**Uncharacterized protein (PFDN2), Gallus gallus**

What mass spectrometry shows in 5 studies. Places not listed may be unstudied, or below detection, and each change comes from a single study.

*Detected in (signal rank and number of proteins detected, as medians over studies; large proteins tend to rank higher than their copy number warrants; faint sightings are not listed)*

DT40 cells  no. 750 of 6100 (1 study)
chondrogenic micromass culture  no. 820 of 5900 (1 study)
skeletal muscle  no. 360 of 1000 (1 study)
midbrain  no. 900 of 5800 (1 study)
liver  no. 650 of 1200 (1 study)
bursa of Fabricius (Gallus gallus with Reticuloendotheliosis virus)  no. 3800 of 5600 (1 study)